Homo sapiens SLITRK3 – SLIT and NTRK-like protein 3

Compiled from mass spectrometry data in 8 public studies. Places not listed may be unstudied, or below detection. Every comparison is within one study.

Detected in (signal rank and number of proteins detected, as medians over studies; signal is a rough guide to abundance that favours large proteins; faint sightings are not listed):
- hippocampus  no. 3100 of 4800 (1 study)
- D283 Med cells  no. 4600 of 9600 (1 study)

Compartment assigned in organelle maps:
- plasma membrane  iNeurons

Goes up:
- 10-week cortical organoids differentiated from human induced pluripotent stem cells vs human induced pluripotent stem cells (UCLiOO017-A-1 line); cortical organoids (IDMA medium) vs undifferentiated iPSCs: quantified only in IDMA organoid (n=3)
- human hiPSC-derived Ngn2-induced neurons vs human hiPSCs; Ngn2-induced neurons (18 days) vs hiPSCs: 4.3x (n=2)
- human KOLF2.1J iPSCs differentiated into neurons in culture; day 21 of neuronal differentiation vs undifferentiated iPSCs: 6.1x (n=5)
- human KOLF2.1J iPSCs differentiated into neurons in culture; day 28 of neuronal differentiation vs undifferentiated iPSCs: 6.3x (n=5)

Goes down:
- tissue-engineered human veins; reconditioning with whole blood vs decellularized: 1.7x (n=15)

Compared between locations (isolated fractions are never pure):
- Homo sapiens cerebrospinal fluid; extracellular vesicles vs input CSF: 3.6x lower (n=2, technical repeats)